## EAAC (Probable envelope ADP,ATP carrier protein, chloroplastic) in Arabidopsis thaliana [O65023]

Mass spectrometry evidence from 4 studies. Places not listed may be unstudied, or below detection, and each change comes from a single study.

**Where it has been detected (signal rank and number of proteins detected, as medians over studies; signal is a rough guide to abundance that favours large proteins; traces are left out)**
seed  rank 3000 of 7800 (1 study)
whole plant  rank 3900 of 8500 (2 studies, 3600 to 4200)

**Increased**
seedlings of Arabidopsis thaliana Col-0; gun1-101 clpc1 double mutant (20 days) vs wild type (11 days): quantified only in gun1 clpc1 double (n=3)

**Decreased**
Arabidopsis thaliana Col-0 plants; nitrogen starvation vs control with nitrogen: 2.7x (n=4)